## Cer 18:2;O2/24:1

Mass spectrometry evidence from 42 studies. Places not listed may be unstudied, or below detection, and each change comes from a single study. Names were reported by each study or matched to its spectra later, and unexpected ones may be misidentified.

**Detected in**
- blood plasma (Mus musculus)  4 studies
- blood plasma (Homo sapiens)  3 studies
- heart (Mus musculus)  3 studies
- liver (Mus musculus)  3 studies
- left ventricle (Homo sapiens)  2 studies
- white adipose tissue (Mus musculus)  2 studies
- basal ganglia (Mus musculus)  2 studies
- cerebellum (Mus musculus)  2 studies
- cerebral cortex (Mus musculus)  2 studies
- hippocampus (Mus musculus)  2 studies
- hypothalamus (Mus musculus)  2 studies
- medulla (Mus musculus)  2 studies
- midbrain (Mus musculus)  2 studies
- olfactory bulb (Mus musculus)  2 studies
- pons (Mus musculus)  2 studies
- thalamus (Mus musculus)  2 studies
- blood plasma (Canis lupus familiaris)  1 study
- HEK293 cells (Homo sapiens)  1 study
- melanoma xenograft tumor (Homo sapiens with Mus musculus)  1 study
- esophagus (Homo sapiens)  1 study
- bone (Homo sapiens)  1 study
- A375 cells (Homo sapiens)  1 study
- A549 cells (Homo sapiens)  1 study
- A549 cells (Homo sapiens with Rickettsia parkeri)  1 study
- HCT116 spheroids (Homo sapiens)  1 study
- HT-29 spheroids (Homo sapiens)  1 study
- aortic valve (Homo sapiens)  1 study
- feces (Homo sapiens)  1 study
- MIA PaCa-2 cells (Homo sapiens)  1 study
- blood (Homo sapiens)  1 study
- Hep3B cells (Homo sapiens)  1 study
- RCC4 cells (Homo sapiens)  1 study
- HT-1080 cells (Homo sapiens)  1 study
- C2C12 cells (Mus musculus)  1 study
- adrenal gland (Mus musculus)  1 study
- brown adipose tissue (Mus musculus)  1 study
- ear skin (Mus musculus)  1 study
- eye (Mus musculus)  1 study
- feces (Mus musculus)  1 study
- kidney (Mus musculus)  1 study
- skeletal muscle (Mus musculus)  1 study
- small intestine (Mus musculus)  1 study
- testis (Mus musculus)  1 study
- blood serum (Mus musculus)  1 study
- retina (Mus musculus)  1 study
- lung airways (Mus musculus)  1 study
- lung (Mus musculus)  1 study
- heart ventricle (Mus musculus)  1 study
- liver tumor (Mus musculus)  1 study
- mPDAC1 cells (Mus musculus)  1 study
- pancreatic cancer cells (Mus musculus)  1 study
- bone marrow-derived macrophages (Mus musculus)  1 study
- blood plasma (Rattus norvegicus)  1 study

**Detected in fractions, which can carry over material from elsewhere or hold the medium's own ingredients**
- skeletal muscle, mitochondria (Homo sapiens)  1 study
- heart, mitochondria (Mus musculus)  1 study
- skeletal muscle, mitochondria (Mus musculus)  1 study
- kidney cortex, mitochondria (Rattus norvegicus)  1 study

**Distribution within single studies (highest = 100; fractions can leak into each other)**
- Mus musculus: hypothalamus 100, thalamus 74, cerebral cortex 72, midbrain 63, down to medulla 30

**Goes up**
- tricuspid aortic valve tissue from female patients with fibro-calcific aortic valve disease | fibrotic vs mildly diseased section | 3.4x (n=6)
- tricuspid aortic valve tissue from female patients with fibro-calcific aortic valve disease | calcific vs mildly diseased section | 3.9x (n=6)
- tricuspid aortic valve tissue from male patients with fibro-calcific aortic valve disease | calcific vs mildly diseased section | 1.8x (n=8)
- bicuspid aortic valve tissue from female patients with fibro-calcific aortic valve disease | calcific vs mildly diseased section | 2.4x (n=4)
- blood plasma of fasted adult Beagle dogs in the prednisolone study | prednisolone (3 days) vs before treatment | 1.8x (n=8)
- patient-derived dedifferentiated liposarcoma cell lines | atorvastatin (72 h) vs untreated | 1.6x (n=18)
- human feces | colorectal cancer vs healthy controls | 2.5x (n=30)
- human HCT 116 colon carcinoma cells | outer layer of 3D spheroid vs 2D monolayer | 1.5x (n=4)
- hearts (ventricles) of adult male FVB/N mice | severe transverse aortic constriction vs sham surgery | 1.5x (n=5)
- left ventricle heart tissue of mice | infarct region 3 days after ischemia/reperfusion vs sham control | 2.5x (n=6)
- left ventricle heart tissue of mice | infarct region 7 days after ischemia/reperfusion vs sham control | 2.1x (n=6)
- left ventricle heart tissue of mice | border region 3 days after ischemia/reperfusion vs sham control | 2.6x (n=6)
- ventricles of 26-week-old female mice | dilated cardiomyopathy vs non-transgenic, both on standard chow | 2.4x (n=8)
- ventricles of 26-week-old male mice | dilated cardiomyopathy vs non-transgenic, both on standard chow | 2.2x (n=7)
- testis of 8-10 week old male C57BL/6J mice | Fads2 knockout vs wild type | 2.8x (n=3)

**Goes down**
- blood plasma of adult male FVB/N mice | swim training (4 weeks) vs non-swimming | 2.5x (n=6)
- plasma of mice bearing A375 human melanoma xenografts | long-chain triglyceride ketogenic diet vs control diet | 1.8x (n=11)
- plasma of mice bearing WM3000 human melanoma xenografts | long-chain triglyceride ketogenic diet vs control diet | 1.9x (n=12)
- plasma of mice bearing WM3000 human melanoma xenografts | LCT-MCT ketogenic diet vs control diet | 1.8x (n=12)
- blood plasma of 26-week-old female mice | alkylglycerol diet vs standard chow, in dilated cardiomyopathy | 2.2x (n=7)
- blood plasma of 26-week-old female mice | alkylglycerol diet vs standard chow, in non-transgenic mice | 2.1x (n=11)
- blood plasma of 26-week-old male mice | alkylglycerol diet vs standard chow, in dilated cardiomyopathy | 5.2x (n=8)
- bone marrow-derived macrophages from mice | LPS plus IFNγ vs untreated | 5.4x (n=4)
- KrasG12D; Trp53-null mouse pancreatic ductal adenocarcinoma cells (mPDAC1) cultured in RPMI-1640 | lipid-depleted vs lipid-replete serum, in RPMI | 2x (n=3)

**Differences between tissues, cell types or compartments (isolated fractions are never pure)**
- brain regions of 92-week-old wild-type C57BL/6N mice | cerebellum vs cerebral cortex | 2.2x lower (n=16)